# USP24 (Ubiquitin carboxyl-terminal hydrolase 24) in Homo sapiens (entries 1 to 248 of 746)

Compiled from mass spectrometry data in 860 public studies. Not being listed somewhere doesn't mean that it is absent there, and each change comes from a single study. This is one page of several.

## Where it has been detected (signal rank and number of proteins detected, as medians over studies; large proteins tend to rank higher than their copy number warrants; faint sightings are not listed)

LM2 cells | rank 280 of 7400 (1 study)
NCI-H1568 cells | rank 430 of 7200 (1 study)
3D bone model | rank 370 of 3300 (1 study)
A549 cells (Homo sapiens with Simian adenovirus Y25 with Severe acute respiratory syndrome coronavirus 2) | rank 550 of 6400 (1 study)
iPSC-derived neural cells | rank 670 of 8300 (1 study)
JJN-3 cells | rank 700 of 8400 (1 study)
SK-BR-3 cells | rank 600 of 5600 (1 study)
OCI-Ly1 cells | rank 740 of 7900 (1 study)
GP2d cells | rank 660 of 6200 (1 study)
NALM-6 cells | rank 760 of 8100 (1 study)
ovarian clear cell carcinoma cells | rank 660 of 6100 (1 study)
MDA-MB-468 cells | rank 630 of 5600 (5 studies, 270 to 1800)
K029A cells | rank 700 of 6600 (1 study)
TEX cells | rank 710 of 6800 (1 study)
THP-1 macrophages (Homo sapiens with Vaccinia virus) | rank 740 of 7200 (1 study)
D283 Med cells | rank 850 of 9600 (1 study)
1321N1 cells | rank 910 of 11000 (1 study)
MRC-5 cells (Homo sapiens with Simian adenovirus Y25 with Severe acute respiratory syndrome coronavirus 2) | rank 680 of 5900 (1 study)
SNU-C5 cells (Homo sapiens with Escherichia coli) | rank 860 of 9100 (1 study)
blood | rank 530 of 3400 (1 study)
giant cell tumor of bone cells | rank 780 of 7000 (1 study)
1BR3-hTERT cells | rank 800 of 7400 (1 study)
MDA-MB-231-LM2 cells | rank 700 of 5600 (1 study)
KBM-7 cells | rank 820 of 7500 (1 study)
cervical squamous cell carcinoma cells | rank 780 of 6300 (1 study)
NCI-H929 cells | rank 900 of 8500 (1 study)
SNU-C5 cells | rank 880 of 8000 (1 study)
A549-hACE2 cells (Homo sapiens with Severe acute respiratory syndrome coronavirus 2) | rank 820 of 6700 (1 study)
A549-hACE2 cells | rank 830 of 6700 (1 study)
osteosarcoma cells | rank 880 of 7100 (1 study)
blood platelets | rank 650 of 3700 (2 studies, 240 to 1100)
cultured breast cell line | rank 900 of 6900 (1 study)
mammary xenograft tumor (Homo sapiens with Mus musculus) | rank 980 of 8100 (1 study)
osteoblasts | rank 930 of 7100 (1 study)
peripheral blood mononuclear cells | rank 870 of 6100 (4 studies, 520 to 3100)
tumor pericytes | rank 840 of 5600 (1 study)
fibroblasts (Homo sapiens with Murine respirovirus) | rank 980 of 7300 (1 study)
urothelial cells (Homo sapiens with BK polyomavirus) | rank 990 of 7500 (1 study)
urothelial cells | rank 990 of 7500 (1 study)
HEL92.1.7 cells | rank 880 of 5800 (1 study)
naive T cells | rank 850 of 5400 (1 study)
pleura | rank 860 of 5500 (1 study)
BT-20 cells | rank 1100 of 8100 (1 study)
HCCLM3 cells | rank 940 of 5800 (1 study)
HPAC cells | rank 980 of 6100 (1 study)
organotypic epidermis | rank 1000 of 6700 (1 study)
memory T cells | rank 970 of 5500 (1 study)
Huh7 cells (Homo sapiens with MERS coronavirus) | rank 1100 of 6900 (1 study)
LS180 cells | rank 1400 of 11000 (1 study)
Huh7 cells (Homo sapiens with SARS coronavirus) | rank 1100 of 6500 (1 study)
Hep3B2.1-7 cells | rank 1100 of 6600 (1 study)
iPSC-derived neuronal cells | rank 1200 of 7600 (1 study)
HL-60 cells | rank 1000 of 5700 (3 studies, 550 to 1400)
embryoid bodies | rank 1200 of 7200 (1 study)
SKM-1 cells | rank 1100 of 6000 (1 study)
kidney tubular epithelial cells | rank 1400 of 9200 (1 study)
renal proximal tubular epithelial cells | rank 1200 of 7500 (1 study)
ME-1 cells | rank 1100 of 5800 (1 study)
EOL-1 cells | rank 1100 of 5900 (1 study)
red blood cells | rank 310 of 460 (1 study)
UT-7 cells | rank 1100 of 5900 (1 study)
foreskin fibroblasts | rank 1300 of 7200 (1 study)
sperm | rank 1100 of 5000 (3 studies, 890 to 3600)
iPSC-derived retinal pigment epithelium | rank 1300 of 7600 (1 study)
HFFF2 cells (Homo sapiens with Human betaherpesvirus 5) | rank 1200 of 6800 (1 study)
dental pulp stem cells | rank 990 of 4400 (1 study)
fibroblasts (Homo sapiens with human cytomegalovirus) | rank 1200 of 6600 (1 study)
renal proximal tubular epithelial cells (Homo sapiens with BK polyomavirus) | rank 1300 of 7500 (1 study)
CD4+CCR6+ T cells | rank 1100 of 5000 (1 study)
OECM-1 cells | rank 1300 of 6700 (1 study)
GAMG cells | rank 1300 of 7000 (2 studies, 1100 to 1500)
iPSC-derived cardioids | rank 1000 of 4600 (1 study)
white matter | rank 1300 of 6900 (1 study)
Panc 10.05 cells | rank 1200 of 5500 (1 study)
UM-UC-3 cells | rank 1000 of 4100 (2 studies, 730 to 1300)
T-ALL cells | rank 1100 of 4800 (2 studies, 680 to 1600)
SaOS-2 cells | rank 1400 of 7000 (1 study)
LM3 cells | rank 1200 of 5300 (1 study)
ML-2 cells | rank 1300 of 5800 (1 study)
TIG-3 cells | rank 1400 of 6700 (1 study)
HFFF-TERT fibroblasts | rank 1400 of 6900 (2 studies)
OCI-AML5 cells | rank 1300 of 5900 (1 study)
MEL202 R625G-DEG cells | rank 1500 of 7900 (1 study)
SNU-423 cells | rank 1400 of 6600 (1 study)
KG-1 cells | rank 1300 of 6000 (1 study)
SK-MEL-28 cells | rank 1800 of 11000 (1 study)
KG-1a cells | rank 1300 of 6000 (1 study)
HFFF-TERT fibroblasts (Homo sapiens with Human betaherpesvirus 5) | rank 1400 of 7000 (2 studies, 1000 to 1800)
kidney cortex | rank 1300 of 6200 (1 study)
HFFF-TERT fibroblasts (Homo sapiens with Vaccinia virus) | rank 1400 of 6900 (2 studies, 1400 to 1500)
SW1990 cells | rank 1500 of 7000 (1 study)
Ewing sarcoma cells | rank 1500 of 7300 (1 study)
synovial membrane | rank 1500 of 7000 (1 study)
placenta barrier model | rank 1500 of 7000 (1 study)
lentoid bodies | rank 1700 of 8700 (1 study)
mesangial cells | rank 1500 of 6800 (1 study)
PL-21 cells | rank 1400 of 5700 (1 study)
MOLM-13 cells | rank 1400 of 5800 (3 studies, 1100 to 2600)
kidney tubulointerstitium | rank 1500 of 6800 (1 study)
bone marrow plasma cells | rank 1400 of 5900 (1 study)
SET-2 cells | rank 1400 of 5900 (1 study)
HFFF2 cells | rank 1500 of 6700 (1 study)
Ewing sarcoma xenograft tumors (Homo sapiens with Mus musculus) | rank 1400 of 5600 (1 study)
LS1034 cells | rank 1600 of 7900 (1 study)
ARPE-19 cells | rank 1700 of 8300 (1 study)
PLB-985 cells | rank 1400 of 5900 (1 study)
SCaBER cells | rank 1400 of 5400 (1 study)
conventional CD4+ T cells | rank 1000 of 3000 (1 study)
PSN1 cells | rank 1800 of 8900 (1 study)
RS4;11 cells | rank 1500 of 5800 (1 study)
gingival fibroblasts (Homo sapiens with Human alphaherpesvirus 1) | rank 1400 of 5200 (1 study)
CD34+ hematopoietic stem/progenitor cells | rank 1600 of 7000 (1 study)
bone marrow mesenchymal stem cells | rank 1400 of 5500 (2 studies, 840 to 2100)
UPMM3 cells | rank 1100 of 3200 (1 study)
adrenal gland | rank 1600 of 6900 (2 studies, 1600 to 1700)
A-498 cells | rank 1700 of 7400 (1 study)
Kasumi-1 cells | rank 1300 of 4500 (3 studies, 1200 to 2400)
A673 cells | rank 1500 of 5900 (2 studies, 1100 to 1900)
MM6 cells | rank 1500 of 5900 (1 study)
U-87 MG cells | rank 1700 of 7400 (3 studies, 1500 to 4300)
GSC456 glioblastoma stem cells | rank 1700 of 7000 (1 study)
induced regulatory T cells | rank 1200 of 3500 (1 study)
cultured cancer cells | rank 1800 of 8300 (1 study)
OCI-AML2 cells | rank 1500 of 5200 (2 studies, 1300 to 1600)
Huh7 cells (Homo sapiens with Severe acute respiratory syndrome coronavirus 2) | rank 1800 of 7600 (1 study)
NT2-D1 cells | rank 1400 of 4800 (1 study)
HMy2.C1R cells | rank 1800 of 7700 (1 study)
Mono-Mac-6 cells | rank 1600 of 6000 (1 study)
liver sinusoidal endothelial cells | rank 1700 of 6800 (1 study)
MRC-5 cells | rank 1400 of 4700 (2 studies, 680 to 2200)
BT-549 cells | rank 1600 of 5900 (4 studies, 730 to 2200)
bladder cancer cell lines | rank 1500 of 4900 (1 study)
Flp-In 293 cells | rank 1900 of 7700 (1 study)
MOLT-4 cells | rank 1600 of 5600 (2 studies, 1400 to 1700)
HEK293T cells (Homo sapiens with Severe acute respiratory syndrome coronavirus 2) | rank 1500 of 5200 (1 study)
293T cells | rank 1900 of 7600 (1 study)
UPMM2 cells | rank 1200 of 3000 (1 study)
SD-1 cells | rank 1600 of 5700 (1 study)
U937 cells | rank 1700 of 5800 (5 studies, 530 to 2000)
RERF-LC-KJ cells | rank 1200 of 3300 (1 study)
pancreatic stellate cells | rank 1400 of 4200 (1 study)
cardiac organoids | rank 1800 of 6600 (1 study)
heart left ventricle | rank 1800 of 6800 (2 studies, 1700 to 2000)
293T cells (Homo sapiens with Severe acute respiratory syndrome coronavirus 2) | rank 1900 of 7600 (1 study)
dermal microvascular endothelial cells | rank 1800 of 6700 (2 studies, 1200 to 2500)
bone marrow stromal stem cells | rank 1400 of 3700 (1 study)
KYSE-270 cells | rank 2000 of 8300 (1 study)
A549-ACE2 cells (Homo sapiens with Severe acute respiratory syndrome coronavirus 2) | rank 1700 of 5700 (3 studies, 1400 to 3700)
midbrain organoids | rank 1800 of 6300 (1 study)
skin-derived mast cells | rank 1400 of 4100 (1 study)
SKOV3-IP1 cells | rank 1800 of 6300 (1 study)
A549-ACE2 cells | rank 1700 of 5700 (3 studies, 1400 to 3800)
CD3+ T cells | rank 1300 of 3100 (1 study)
WM239A cells | rank 1900 of 7200 (1 study)
NCI-H660 cells | rank 2200 of 9500 (1 study)
regulatory T cells | rank 1300 of 3100 (1 study)
HaCaT cells (Homo sapiens with Human alphaherpesvirus 1) | rank 1800 of 5800 (1 study)
induced pluripotent stem cells | rank 2000 of 7700 (15 studies, middle half 1800 to 3200)
SIG-M5 cells | rank 1800 of 5800 (1 study)
AsPC-1 cells | rank 1700 of 5300 (2 studies, 1200 to 2300)
T24 cells | rank 2100 of 7700 (2 studies, 1200 to 3000)
embryonic stem cells | rank 2000 of 7200 (5 studies, 1100 to 4800)
platelets | rank 1400 of 3500 (5 studies, 1100 to 2000)
MM.1S cells | rank 2000 of 6800 (5 studies, 910 to 4600)
cortical organoids | rank 1700 of 4900 (4 studies, 880 to 2100)
kidney organoids | rank 1600 of 4200 (1 study)
MNT-1 cells | rank 1800 of 5800 (2 studies, 1100 to 2600)
testis | rank 1800 of 5700 (1 study)
iPSC-derived myoblasts | rank 1800 of 5700 (1 study)
iPSC-derived neurons | rank 2000 of 6900 (5 studies, 1000 to 3200)
HaCaT cells | rank 2200 of 8400 (3 studies, 1900 to 3400)
melanoma | rank 2100 of 7400 (2 studies, 1800 to 2400)
T2 cells | rank 1700 of 4700 (1 study)
B-ALL cells | rank 1000 of 1800 (1 study)
HUVEC-CS cells | rank 1900 of 5900 (1 study)
brain organoids (Homo sapiens with Oropouche virus) | rank 1800 of 5200 (1 study)
RKO cells | rank 1900 of 5900 (7 studies, 1600 to 2300)
HFFF-TERT fibroblasts (Homo sapiens with human cytomegalovirus) | rank 1900 of 5800 (1 study)
AML cells | rank 1900 of 5800 (4 studies, 740 to 3300)
bone marrow reticulocytes | rank 1000 of 1700 (1 study)
A549 cells (Homo sapiens with Influenza B virus) | rank 1800 of 5300 (1 study)
fibroblasts (Homo sapiens with Human betaherpesvirus 5) | rank 2100 of 6900 (1 study)
mesenchymal stem cells | rank 2100 of 6900 (2 studies, 1700 to 2500)
trophectoderm-like cells | rank 2300 of 8600 (1 study)
skin fibroblasts | rank 1700 of 4500 (5 studies, 940 to 3800)
trophoblast stem cells | rank 1800 of 5200 (2 studies, 1600 to 2000)
iPSC-derived cortical neurons | rank 1900 of 5500 (2 studies, 490 to 3200)
frontal lobe | rank 1400 of 3000 (1 study)
fibroblasts | rank 2200 of 7300 (3 studies, 980 to 3900)
pancreas | rank 2000 of 6300 (2 studies, 1500 to 2600)
activated CD4+ T cells | rank 1500 of 3400 (1 study)
HAP1 cells | rank 2200 of 7100 (10 studies, middle half 1700 to 2700)
SUM159PT cells | rank 1900 of 5600 (5 studies, 550 to 3200)
K562 cells | rank 2000 of 6200 (20 studies, middle half 1000 to 2300)
Jurkat cells | rank 2100 of 6500 (15 studies, middle half 1700 to 2600)
MCF10A cells | rank 2100 of 6800 (6 studies, 480 to 4400)
U1 cells (Homo sapiens with Human immunodeficiency virus 1) | rank 2100 of 6400 (1 study)
HEK293 cells | rank 2200 of 7000 (34 studies, middle half 1500 to 3100)
intestinal epithelial cell monolayers | rank 1900 of 5500 (1 study)
bronchial epithelial cells | rank 1900 of 5500 (1 study)
MIA PaCa-2 cells | rank 2000 of 6100 (8 studies, middle half 1600 to 2900)
prefrontal cortex | rank 2400 of 8500 (1 study)
U2OS cells | rank 2100 of 6600 (13 studies, middle half 1800 to 2300)
MV4-11 cells | rank 2200 of 7000 (4 studies, 1400 to 3400)
Flp-In T-REx 293 cells | rank 2400 of 8300 (1 study)
iPSC-derived astrocytes (Homo sapiens with JC polyomavirus) | rank 2300 of 7600 (1 study)
breast tumor | rank 2000 of 5400 (2 studies, 1700 to 2200)
Caco-2 cells | rank 2100 of 6000 (4 studies, 1200 to 3100)
colon organoids | rank 2000 of 5400 (2 studies, 770 to 3200)
iPSC-derived microglia | rank 2200 of 6700 (2 studies, 1000 to 3300)
bronchial epithelial cells (Homo sapiens with Severe acute respiratory syndrome-related coronavirus) | rank 2000 of 5400 (1 study)
iPSC-derived cardiac cells | rank 2200 of 6800 (1 study)
OV81.2 cells | rank 2300 of 7200 (1 study)
pancreatic cancer cells | rank 2300 of 7000 (2 studies, 2000 to 2500)
HPNE cells | rank 1900 of 4900 (1 study)
SK-OV-3 cells | rank 1900 of 4800 (3 studies, 1100 to 3200)
OCI-AML3 cells | rank 1900 of 5200 (2 studies, 1400 to 2500)
AML blasts | rank 2100 of 5800 (2 studies, 2000 to 2100)
hTERT RPE-1 cells | rank 2300 of 7100 (3 studies, 960 to 2500)
bronchial epithelial cells (Homo sapiens with Severe acute respiratory syndrome coronavirus 2) | rank 2000 of 5400 (1 study)
SW1463 cells | rank 2500 of 8600 (1 study)
QBI-293 cells | rank 2300 of 7000 (1 study)
LPS141 cells | rank 2200 of 6600 (1 study)
T-REx-293 cells | rank 2300 of 7100 (2 studies, 1400 to 3200)
BLM cells | rank 2400 of 7700 (1 study)
cholangiocytes | rank 2400 of 7500 (1 study)
VCaP cells | rank 2300 of 7100 (1 study)
SCC13 cells | rank 1800 of 4400 (1 study)
nasal mucosa | rank 1800 of 4000 (1 study)
COR-L24 cells | rank 2600 of 8500 (1 study)
low-grade serous ovarian cancer cells | rank 1600 of 3400 (1 study)
induced neurons | rank 2300 of 6700 (4 studies, 1300 to 3300)
HMC3 cells | rank 2500 of 8200 (1 study)
T47D cells | rank 2100 of 5700 (4 studies, 810 to 3000)
anterior lens capsule | rank 2100 of 5500 (1 study)
HEK293T cells | rank 2200 of 6200 (33 studies, middle half 1700 to 2700)
SK-MEL-147 cells | rank 2500 of 8000 (1 study)
SK-MEL-2 cells | rank 2300 of 6600 (1 study)
MDA-MB-231 cells | rank 2100 of 5300 (24 studies, middle half 1200 to 2400)
A2780 cells | rank 2400 of 7300 (3 studies, 2400 to 3200)
macrophages | rank 1700 of 3600 (2 studies, 1400 to 2000)
NB4 cells | rank 2000 of 4900 (2 studies, 1500 to 2400)
soleus muscle | rank 2200 of 5800 (1 study)
Huh7 cells | rank 2500 of 7500 (8 studies, middle half 1700 to 3900)
SW620 cells | rank 2300 of 6700 (4 studies, 2200 to 2500)
LNCaP AI cells | rank 2400 of 6700 (1 study)
pancreatic neuroendocrine neoplasm | rank 2400 of 7000 (1 study)
KM12SM cells | rank 2400 of 6700 (1 study)